== Sus scrofa SLC16A3 (Solute carrier family 16 member 3) ==

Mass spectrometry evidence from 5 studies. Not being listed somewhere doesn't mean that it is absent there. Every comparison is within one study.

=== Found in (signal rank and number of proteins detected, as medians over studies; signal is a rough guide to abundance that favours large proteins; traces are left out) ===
longissimus dorsi muscle — no. 1400 of 5100 (1 study)
fermented sausage (Sus scrofa with Lactococcus lactis) — no. 970 of 1900 (1 study)
pancreatic ductal organoids — no. 2400 of 8300 (1 study)
anterior pituitary cells — no. 2700 of 6400 (1 study)
kidney — no. 2200 of 3300 (1 study)